# Mus musculus Itgb8 (Integrin beta-8) [Q0VBD0]

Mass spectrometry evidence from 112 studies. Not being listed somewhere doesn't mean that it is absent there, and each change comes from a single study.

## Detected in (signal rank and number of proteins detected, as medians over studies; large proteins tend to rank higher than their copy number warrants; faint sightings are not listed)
- spinal cord stem cell cultures: rank 1100 of 4900 (1 study)
- thalamus: rank 1800 of 8800 (1 study)
- spinal cord: rank 1700 of 5300 (2 studies, 1400 to 2100)
- cortex: rank 2100 of 6700 (1 study)
- cerebral cortex: rank 2200 of 6600 (7 studies, 1500 to 3600)
- neural stem cells: rank 1900 of 4000 (3 studies, 910 to 4300)
- corpus callosum: rank 2200 of 5100 (2 studies, 1400 to 2900)
- cortical cultures: rank 2000 of 4200 (1 study)
- striatum: rank 2700 of 6500 (5 studies, 1200 to 3400)
- astrocytes: rank 2700 of 6800 (2 studies, 900 to 4600)
- neural retina: rank 2600 of 5300 (1 study)
- prefrontal cortex: rank 2800 of 6200 (3 studies, 1700 to 2800)
- hippocampus: rank 2600 of 5300 (23 studies, middle half 2200 to 3100)
- dentate gyrus: rank 2500 of 4700 (1 study)
- cortical cultures (Mus musculus with Human alphaherpesvirus 1): rank 2300 of 4100 (1 study)
- brain: rank 2900 of 6000 (26 studies, middle half 2500 to 3100)
- mixed forebrain culture: rank 2200 of 3300 (1 study)
- kidney: rank 3400 of 7400 (5 studies, 790 to 4900)
- brain endothelial cells: rank 2900 of 5500 (3 studies, 2300 to 3700)
- cortical astrocytes: rank 3200 of 6500 (1 study)
- cortical neurons: rank 3700 of 8600 (1 study)
- dentate gyrus granule cell layer: rank 2400 of 3700 (1 study)
- dorsal root ganglion: rank 3700 of 7900 (3 studies, 2100 to 4200)
- nucleus accumbens: rank 3100 of 5400 (1 study)
- sciatic nerve: rank 3600 of 7100 (2 studies, 2900 to 4300)
- retina: rank 3500 of 6500 (4 studies, 920 to 3900)
- embryo head: rank 3700 of 7400 (1 study)
- cerebellum: rank 3700 of 6600 (5 studies, 2900 to 4400)
- forebrain: rank 4200 of 7600 (1 study)
- hypothalamus: rank 4000 of 6700 (4 studies, 3300 to 4800)
- hippocampal neurons: rank 4300 of 7300 (2 studies, 3900 to 4700)
- glomerulus: rank 4000 of 6200 (2 studies, 2800 to 5200)
- liver: rank 4600 of 8000 (2 studies, 3100 to 6200)
- kidney tubules: rank 4500 of 6600 (1 study)
- glomeruli: rank 5900 of 9700 (1 study)

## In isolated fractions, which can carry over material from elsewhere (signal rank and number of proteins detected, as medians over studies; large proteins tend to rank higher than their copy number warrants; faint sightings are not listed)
- striatum, synaptosomes: rank 1000 of 7800 (1 study)
- brain, synaptoneurosomes: rank 810 of 4300 (1 study)
- brain, membranes: rank 1000 of 4300 (2 studies, 1000 to 1100)
- cerebral cortex, synaptoneurosomes: rank 1800 of 8600 (1 study)

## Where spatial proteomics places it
- plasma membrane: cortical neurons, primary neurons

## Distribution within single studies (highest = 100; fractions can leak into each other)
- brain 100, kidney 43, liver 22
- dorsal spinal cord 100, dorsal root ganglion 57, sciatic nerve 36

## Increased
- 4 weeks vs 1 week of age — brain of C57BL/6J mice — 1.9× (n=9)
- spared nerve injury vs sham surgery, 14 days after — sciatic nerve of 4-week-old female mice — 1.7× (n=5)
- spared nerve injury vs sham surgery, 7 days after — sciatic nerve of 12-week-old male mice — 1.8× (n=6)
- spared nerve injury vs sham surgery, 14 days after — sciatic nerve of 4-week-old male mice — 1.8× (n=6)

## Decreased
- trametinib plus nintedanib (3 days) vs untreated — secreted proteins in concentrated culture supernatant of mouse 9091 pancreatic cancer cells — quantified only in 9091 control (n=3)
- trametinib plus nintedanib (7 days) vs untreated — secreted proteins in concentrated culture supernatant of mouse 9091 pancreatic cancer cells — quantified only in 9091 control (n=3)
- oxaliplatin (50 uM, 48 h) vs vehicle — cultured dorsal root ganglion explants of adult wild-type mice — 1.6× (n=4)
- oxaliplatin (25 uM, 48 h) vs vehicle — cultured dorsal root ganglion explants of adult wild-type mice — 1.7× (n=4)
- 14-week-old vs 4-week-old females — sciatic nerve of C57BL/6J mice — 1.6× (n=3)

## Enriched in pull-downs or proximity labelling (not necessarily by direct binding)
- astrocyte TurboID pull-down vs tdTomato control pull-down, both PBS-injected — streptavidin pull-downs of biotinylated proteins from cortex of adult mice with astrocyte-specific AAV expression — 4× (n=3)
- astrocyte TurboID pull-down vs tdTomato control pull-down, both LPS-injected — streptavidin pull-downs of biotinylated proteins from cortex of adult mice with astrocyte-specific AAV expression — 4.5× (n=3)
- astrocyte TurboID endfoot pull-down vs tdTomato control pull-down, both PBS-injected — streptavidin pull-downs of biotinylated proteins from isolated cortical blood vessels of adult mice with astrocyte-specific AAV expression — quantified only in TurboID PBS (n=3)
- astrocyte TurboID endfoot pull-down vs tdTomato control pull-down, both LPS-injected — streptavidin pull-downs of biotinylated proteins from isolated cortical blood vessels of adult mice with astrocyte-specific AAV expression — quantified only in TurboID LPS (n=3)
- photosensitizer compound 2 vs control compound — cerebellum homogenates of 5-week-old mice — quantified only in photosensitizer (n=3)
- anti-IgLON5 antibody-induced IgLON5 cluster proximity labeling vs control IgG labeling — primary hippocampal neurons from wild-type neonatal mice cultured to DIV12, biotinylated by antibody-guided proximity labeling — 3.3× (n=4)

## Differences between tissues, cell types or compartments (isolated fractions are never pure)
- isolated brain endothelial cells vs full brain tissue — Mus musculus — 1.6× lower (n=4)
- dorsal spinal cord vs dorsal root ganglia — Mus musculus — 1.8× higher (n=6)
- kidney vs brain — Mus musculus — 3.8× lower (n=2)
- kidney vs brain — Mus musculus — 2.4× lower (n=2)
- liver vs brain — Mus musculus — 39× lower (n=2)
- liver vs brain — Mus musculus — 4.5× lower (n=2)